Tmem163, Transmembrane protein 163 in Mus musculus

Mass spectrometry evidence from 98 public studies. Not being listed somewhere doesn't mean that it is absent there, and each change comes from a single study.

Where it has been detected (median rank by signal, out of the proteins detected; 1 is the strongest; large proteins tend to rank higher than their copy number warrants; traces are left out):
- nucleus pulposus; #52 of 4300 (1 study)
- pancreatic islets; #930 of 5700 (6 studies, 490 to 2500)
- cerebellum; #1000 of 5700 (6 studies, 840 to 1500)
- lung tumor; #1000 of 4400 (1 study)
- cortex; #1600 of 6700 (1 study)
- Purkinje cells; #1100 of 2600 (1 study)
- hypothalamus; #1800 of 6300 (5 studies, 820 to 2300)
- brainstem; #1600 of 5000 (2 studies, 1200 to 2000)
- ventral tegmental area; #1100 of 1700 (1 study)
- olfactory bulb; #1600 of 3600 (1 study)
- spinal cord; #1700 of 3400 (4 studies, 1200 to 2200)
- brain; #2200 of 5900 (29 studies, middle half 1700 to 3200)
- cerebral cortex; #2300 of 6300 (9 studies, middle half 2000 to 2600)
- femur; #2500 of 6200 (1 study)
- primary neurons; #3000 of 9200 (1 study)
- frontal cortex; #2200 of 4200 (1 study)
- striatum; #2800 of 5700 (5 studies, 2100 to 5000)
- left atrium; #2900 of 5300 (2 studies, 2200 to 3600)
- mixed forebrain culture; #2300 of 3300 (1 study)
- hippocampus; #3300 of 6300 (12 studies, middle half 2700 to 4000)
- thalamus; #4000 of 8800 (1 study)
- prefrontal cortex; #3800 of 6200 (3 studies, 3100 to 4000)
- lung; #5100 of 9100 (3 studies, 1900 to 6600)
- hippocampal neurons; #4800 of 8000 (1 study)
- liver; #5000 of 8100 (2 studies, 3400 to 6600)
- kidney; #6300 of 11000 (1 study)

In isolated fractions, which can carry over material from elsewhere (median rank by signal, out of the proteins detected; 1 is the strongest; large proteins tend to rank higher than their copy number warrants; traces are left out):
- brain, extracellular vesicles; #520 of 3700 (1 study)
- cerebellum, synaptic membranes; #570 of 3000 (1 study)
- prefrontal cortex, synaptic membranes; #770 of 3100 (1 study)
- cerebral cortex, synaptoneurosomes; #1900 of 8600 (1 study)
- cerebral cortex, synaptosomes; #2400 of 8100 (1 study)

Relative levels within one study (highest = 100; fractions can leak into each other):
- brain 100, liver 21, kidney 18
- cerebellum 100, cerebral cortex 62, hippocampus 43
- brain 100, kidney 43, liver 37
- dorsal spinal cord 100, dorsal root ganglion 9

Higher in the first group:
- adenine-induced chronic kidney disease vs control diet, both vehicle-treated [tibial bone marrow of adult male C57BL/6JCrl mice]: 2.4-fold (n=5)
- FOXK1 overexpression vs empty vector, both activated with CD3/CD28 for 48 h [primary CD4+ T cells from mice transduced with a Foxk1 vector vs primary CD4+ T cells from mice transduced with an empty vector]: 1.7-fold (n=4)
- CD3/CD28 activation for 24 h vs non-stimulated, empty vector [primary CD4+ T cells from mice transduced with an empty vector]: quantified only in Control 24 h (n=4)
- CD3/CD28 activation for 48 h vs non-stimulated, empty vector [primary CD4+ T cells from mice transduced with an empty vector]: quantified only in Control 48 h (n=4)
- APP NL-G-F knock-in vs wild type, 12 months old [CD11b-positive microglia isolated from cerebrum of mice]: 3.3-fold (n=3)

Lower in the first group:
- LPS and IL-4 (24 h) vs naive [CD19+ B cells sorted from lymph nodes of adult C57BL/6 mice]: 4-fold (n=3)
- anti-CD40 + IL-4 (40 h) vs naive [B cells purified from lymph nodes of adult C57BL/6 mice]: 2-fold (n=3)
- anti-IgM (40 h) vs naive [B cells purified from lymph nodes of adult C57BL/6 mice]: 2-fold (n=3)
- anti-IgM + anti-CD40 + IL-4 (40 h) vs naive [B cells purified from lymph nodes of adult C57BL/6 mice]: 4.4-fold (n=3)
- anti-IgM + IL-4 (40 h) vs naive [B cells purified from lymph nodes of adult C57BL/6 mice]: 3.4-fold (n=3)
- beta-cell Vps41 knockout vs floxed control [pancreatic islets of female mice]: 3.1-fold (n=3)
- beta-cell Atg7 knockout vs littermate control [islets of Langerhans from young adult mice]: 1.5-fold (n=3)
- Mfn2 knockout vs control, at 8 weeks [YFP-high sorted Purkinje neurons of mice]: 1.9-fold (n=3)

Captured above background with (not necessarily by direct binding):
- light irradiation (100 mA) vs no light [biotin-labeled proteins enriched from mouse cerebellum after in vivo photo-proximity labeling with GRID2 nanobody Nb381-DBF and labeling reagent 2]: 2.1-fold (n=2)

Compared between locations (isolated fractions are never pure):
- cerebellum vs hippocampus, males [Mus musculus synaptic membranes]: 1.7-fold higher (n=4)
- GFP-positive interneurons vs GFP-negative cells, both sham [Mus musculus]: 4.2-fold higher (n=6)
- dorsal spinal cord vs dorsal root ganglia [Mus musculus]: 12-fold higher (n=6)
- hippocampus vs cerebral cortex [Mus musculus]: 2.3-fold lower (n=16)
- kidney vs brain [Mus musculus]: 5.7-fold lower (n=2)
- kidney vs brain [Mus musculus]: 2.4-fold lower (n=2)
- liver vs brain [Mus musculus]: 4.8-fold lower (n=2)
- liver vs brain [Mus musculus]: 2.7-fold lower (n=2)

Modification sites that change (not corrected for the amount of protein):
- S56 phosphorylation (Q8C996): norepinephrine (30 min) vs untreated [isolated pancreatic islets of mice]: 1.6-fold lower (n=3)